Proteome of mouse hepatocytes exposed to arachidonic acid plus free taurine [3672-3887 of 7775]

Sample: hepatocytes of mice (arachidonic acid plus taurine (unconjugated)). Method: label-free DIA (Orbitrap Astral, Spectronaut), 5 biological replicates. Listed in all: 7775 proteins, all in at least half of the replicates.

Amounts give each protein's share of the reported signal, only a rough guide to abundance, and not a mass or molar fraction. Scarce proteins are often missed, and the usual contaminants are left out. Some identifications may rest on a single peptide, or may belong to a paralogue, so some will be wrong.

3672. Ints8 [Q80V86] [8.7 ppm]
3673. Polr2l [P62876] [8.7 ppm]
3674. Ttc39c [Q8VE09] [8.7 ppm]
3675. Pip4p2 [Q9CZX7] [8.7 ppm]
3676. Atp6ap2 [Q9CYN9] [8.7 ppm]
3677. Pigbos1 [A0A5F8MPY0] [8.7 ppm]
3678. Prkaa1 [Q5EG47] [8.7 ppm]
3679. Ppme1 [Q8BVQ5] [8.7 ppm]
3680. Gls [D3Z7P3] [8.7 ppm]
3681. Gpat3 [Q8C0N2] [8.7 ppm]
3682. Luc7l [Q9CYI4] [8.7 ppm]
3683. Snta1 [Q61234] [8.7 ppm]
3684. Hmgb2 [P30681] [8.7 ppm]
3685. Q99KU6 – Bombesin receptor-activated protein C6orf89 homolog [8.7 ppm]
3686. Isy1 [Q69ZQ2] [8.7 ppm]
3687. Rint1 [Q8BZ36] [8.7 ppm]
3688. Arl8a [Q8VEH3] [8.7 ppm]
3689. Zdhhc5 [Q8VDZ4] [8.7 ppm]
3690. Mapk3 [Q63844] [8.7 ppm]
3691. Casp3 [P70677] [8.7 ppm]
3692. H3-5/H3-3a [P02301] [8.7 ppm]
3693. Rpf2 [Q9JJ80] [8.7 ppm]
3694. Ebag9 [Q9D0V7] [8.6 ppm]
3695. Ano10 [Q8BH79] [8.6 ppm]
3696. Tsg101 [Q61187] [8.6 ppm]
3697. Rabggta [Q9JHK4] [8.6 ppm]
3698. Antkmt [Q501J2] [8.6 ppm]
3699. Zhx2 [Q8C0C0] [8.6 ppm]
3700. Magix [Q4KL35] [8.6 ppm]
3701. Rab30 [Q923S9] [8.6 ppm]
3702. Heatr3 [Q8BQM4] [8.6 ppm]
3703. Rab4b [Q91ZR1] [8.6 ppm]
3704. Dpf2 [Q61103] [8.6 ppm]
3705. Shroom3 [Q9QXN0] [8.6 ppm]
3706. B3gat3 [P58158] [8.5 ppm]
3707. Erbb3 [Q61526] [8.5 ppm]
3708. Sppl2a [Q9JJF9] [8.5 ppm]
3709. Pdzd8 [B9EJ80] [8.5 ppm]
3710. Tyw1 [Q8BJM7] [8.5 ppm]
3711. Pom121 [Q8K3Z9] [8.5 ppm]
3712. Vma12 [Q5SYH2] [8.5 ppm]
3713. Krr1 [Q8BGA5] [8.5 ppm]
3714. Sbf1 [Q6ZPE2] [8.5 ppm]
3715. Reep5 [Q60870] [8.5 ppm]
3716. Emilin3 [P59900] [8.5 ppm]
3717. Noc2l [Q9WV70] [8.5 ppm]
3718. Lrrc47 [Q505F5] [8.5 ppm]
3719. Gmfb [Q9CQI3] [8.5 ppm]
3720. Plekha5 [E9Q6H8] [8.5 ppm]
3721. D8Ertd738e [Q8R1F0] [8.5 ppm]
3722. B4gat1 [Q8BWP8] [8.4 ppm]
3723. Tmem62 [Q8BXJ9] [8.4 ppm]
3724. Pet100 [P0DJE0] [8.4 ppm]
3725. Abhd5 [Q9DBL9] [8.4 ppm]
3726. Rnf139 [Q7TMV1] [8.4 ppm]
3727. Add1 [Q9QYC0] [8.4 ppm]
3728. Rcn1 [Q05186] [8.4 ppm]
3729. Btf3 [Q64152] [8.4 ppm]
3730. Ppp4r3a [Q6P2K6] [8.4 ppm]
3731. Ufc1 [Q9CR09] [8.4 ppm]
3732. Rpp30 [O88796] [8.4 ppm]
3733. Tada3 [Q8R0L9] [8.4 ppm]
3734. Tmem209 [Q8BRG8] [8.4 ppm]
3735. Epha2 [Q03145] [8.4 ppm]
3736. Edem3 [Q2HXL6] [8.4 ppm]
3737. Nod1 [Q8BHB0] [8.4 ppm]
3738. Ablim3 [Q69ZX8] [8.4 ppm]
3739. Fbln1 [Q08879] [8.4 ppm]
3740. Ppp3ca [P63328] [8.4 ppm]
3741. Fam8a1 [Q3URQ4] [8.4 ppm]
3742. Ykt6 [Q9CQW1] [8.4 ppm]
3743. Smim20 [D3Z7Q2] [8.4 ppm]
3744. Psmb9 [P28076] [8.4 ppm]
3745. Abi1 [Q8CBW3] [8.3 ppm]
3746. Ppm1f [Q8CGA0] [8.3 ppm]
3747. Pnkp [Q9JLV6] [8.3 ppm]
3748. Ube3a [O08759] [8.3 ppm]
3749. C1s1 [Q8CG14] [8.3 ppm]
3750. Garnl3 [Q3V0G7] [8.3 ppm]
3751. Rbm7 [Q9CQT2] [8.3 ppm]
3752. Shc1 [P98083] [8.3 ppm]
3753. Clcn7 [O70496] [8.3 ppm]
3754. Txnrd3 [Q99MD6] [8.3 ppm]
3755. Ppie [Q9QZH3] [8.3 ppm]
3756. Dram2 [Q9CR48] [8.3 ppm]
3757. Arid1b [E9Q4N7] [8.3 ppm]
3758. Akr1b8 [P45377] [8.3 ppm]
3759. Smarce1 [O54941] [8.2 ppm]
3760. Akap12 [Q9WTQ5] [8.2 ppm]
3761. Usp19 [Q3UJD6] [8.2 ppm]
3762. Nos1ap [Q9D3A8] [8.2 ppm]
3763. Cmc4 [Q61908] [8.2 ppm]
3764. Pals1 [Q9JLB2] [8.2 ppm]
3765. Cul1 [Q9WTX6] [8.2 ppm]
3766. Wdr13 [Q91V09] [8.2 ppm]
3767. Sap30bp [Q02614] [8.2 ppm]
3768. Iws1 [Q8C1D8] [8.2 ppm]
3769. Strn3 [Q9ERG2] [8.2 ppm]
3770. Fn3k [Q9ER35] [8.2 ppm]
3771. Slc20a1 [Q61609] [8.2 ppm]
3772. Zeb1 [Q64318] [8.2 ppm]
3773. Hist1h2af [Q8CGP5] [8.2 ppm, detected in 4 of 5]
3774. Ccdc12 [Q8R344] [8.2 ppm]
3775. IntS13 [Q8QZV7] [8.2 ppm]
3776. Ddo [Q922Z0] [8.2 ppm]
3777. Exoc7 [O35250] [8.2 ppm]
3778. Gatad2a [Q8CHY6] [8.1 ppm]
3779. Pdzd11 [Q9CZG9] [8.1 ppm]
3780. Adap2 [Q8R2V5] [8.1 ppm]
3781. Sdf4 [Q61112] [8.1 ppm]
3782. Pard3 [Q99NH2] [8.1 ppm]
3783. Washc5 [Q8C2E7] [8.1 ppm]
3784. Cnpy4 [Q8BQ47] [8.1 ppm]
3785. Saysd1 [Q8K190] [8.1 ppm]
3786. Polr2h [Q923G2] [8.1 ppm]
3787. Chmp1a [Q921W0] [8.1 ppm]
3788. Poglut3 [G5E897] [8.1 ppm]
3789. Zranb2 [Q9R020] [8.1 ppm]
3790. Trappc5 [Q9CQA1] [8.1 ppm]
3791. Sptlc1 [O35704] [8.1 ppm]
3792. Snx4 [Q91YJ2] [8.1 ppm]
3793. Itih3 [Q61704] [8.1 ppm]
3794. C5 [P06684] [8.1 ppm]
3795. Mob4 [Q6PEB6] [8.1 ppm]
3796. Nmral1 [Q8K2T1] [8.1 ppm]
3797. Tmem260 [Q8BMD6] [8.1 ppm]
3798. Tubg1 [P83887] [8.1 ppm]
3799. Polr2d [Q9D7M8] [8.1 ppm]
3800. Diaph1 [O08808] [8.1 ppm]
3801. Ascc2 [Q91WR3] [8.1 ppm]
3802. Ca8 [P28651] [8.1 ppm]
3803. Arhgap1 [Q5FWK3] [8.1 ppm]
3804. Grpel2 [O88396] [8.1 ppm]
3805. Tmem259 [Q8CIV2] [8.1 ppm]
3806. Mief1 [Q8BGV8] [8 ppm]
3807. Ints11 [Q9CWS4] [8 ppm]
3808. Wdr12 [Q9JJA4] [8 ppm]
3809. Mettl17 [Q3U2U7] [8 ppm]
3810. Sult1c2 [Q9D939] [8 ppm]
3811. Usp33 [Q8R5K2] [8 ppm]
3812. Als2 [Q920R0] [8 ppm]
3813. Tox4 [Q8BU11] [8 ppm]
3814. Nfilz [A0A5F8MPM5] [8 ppm]
3815. Bpnt2 [Q80V26] [8 ppm]
3816. Ptpa [P58389] [8 ppm]
3817. Dnajb2 [Q9QYI5] [8 ppm]
3818. Mms19 [Q9D071] [8 ppm]
3819. Utp3 [Q9JI13] [8 ppm]
3820. Sdcbp [O08992] [8 ppm]
3821. Ppp2r5e [Q61151] [8 ppm]
3822. Gimd1 [E9PW74] [8 ppm]
3823. Dnajb4 [Q9D832] [8 ppm]
3824. Abcg8 [Q9DBM0] [8 ppm]
3825. Bmp2k [Q91Z96] [8 ppm]
3826. Sugt1 [Q9CX34] [8 ppm]
3827. Golph3 [Q9CRA5] [8 ppm]
3828. Srd5a3 [Q9WUP4] [8 ppm]
3829. Paip1 [Q8VE62] [8 ppm]
3830. Pnpla7 [A2AJ88] [7.9 ppm]
3831. Serpina6 [Q06770] [7.9 ppm]
3832. Gm21698 [A0A087WQP8] [7.9 ppm]
3833. Pcnp [Q6P8I4] [7.9 ppm]
3834. Ints10 [Q8K2A7] [7.9 ppm]
3835. L3hypdh [Q9CXA2] [7.9 ppm]
3836. Psd3 [Q2PFD7] [7.9 ppm]
3837. Bmp1 [P98063] [7.9 ppm]
3838. Pak2 [Q8CIN4] [7.9 ppm]
3839. Wbp2 [P97765] [7.9 ppm]
3840. Ogfr [Q99PG2] [7.9 ppm]
3841. Nnmt [O55239] [7.9 ppm]
3842. Crk [Q64010] [7.9 ppm]
3843. Ago2 [Q8CJG0] [7.9 ppm]
3844. Herc4 [Q6PAV2] [7.9 ppm]
3845. Igfbp2 [P47877] [7.9 ppm]
3846. Agfg1 [Q8K2K6] [7.9 ppm]
3847. Nek7 [Q9ES74] [7.9 ppm]
3848. Ankle2 [Q6P1H6] [7.9 ppm]
3849. Bag6 [Q9Z1R2] [7.9 ppm]
3850. Ranbp10 [Q6VN19] [7.9 ppm]
3851. Gprc5c [Q8K3J9] [7.9 ppm]
3852. Ylpm1 [Q9R0I7] [7.9 ppm]
3853. Pus1 [Q9WU56] [7.9 ppm]
3854. Gapvd1 [Q6PAR5] [7.9 ppm]
3855. Vps11 [Q91W86] [7.9 ppm]
3856. Trappc1 [Q5NCF2] [7.8 ppm]
3857. Bud31 [Q6PGH1] [7.8 ppm]
3858. Pllp [Q9DCU2] [7.8 ppm]
3859. Pdcd10 [Q8VE70] [7.8 ppm]
3860. Hdac3 [O88895] [7.8 ppm]
3861. Prrc2a [Q7TSC1] [7.8 ppm]
3862. Trappc11 [B2RXC1] [7.8 ppm]
3863. Gpld1 [O70362] [7.8 ppm]
3864. Rnf5 [O35445] [7.8 ppm]
3865. Lrrc57 [Q9D1G5] [7.8 ppm]
3866. Fam3a [Q9D8T0] [7.8 ppm]
3867. Add3 [Q9QYB5] [7.8 ppm]
3868. Map7 [O88735] [7.8 ppm]
3869. Ube2l6 [Q9QZU9] [7.8 ppm]
3870. Mphosph10 [Q810V0] [7.8 ppm]
3871. Necap1 [Q9CR95] [7.8 ppm]
3872. Kiaa2013 [Q91X21] [7.8 ppm]
3873. Ddah2 [Q99LD8] [7.7 ppm]
3874. Nedd8 [P29595] [7.7 ppm]
3875. Babam2 [Q8K3W0] [7.7 ppm]
3876. Lims1 [Q99JW4] [7.7 ppm]
3877. Chmp1b1 [Q99LU0] [7.7 ppm]
3878. Ncbp3 [Q8BZR9] [7.7 ppm]
3879. Pgp [Q8CHP8] [7.7 ppm]
3880. Pafah1b2 [Q61206] [7.7 ppm]
3881. Rcl1 [Q9JJT0] [7.7 ppm]
3882. Dhrs9 [Q58NB6] [7.7 ppm]
3883. Scyl1 [Q9EQC5] [7.7 ppm]
3884. Prps2 [Q9CS42] [7.7 ppm]
3885. Stag1 [Q9D3E6] [7.7 ppm]
3886. Grb7 [Q03160] [7.7 ppm]
3887. Alg12 [Q8VDB2] [7.7 ppm]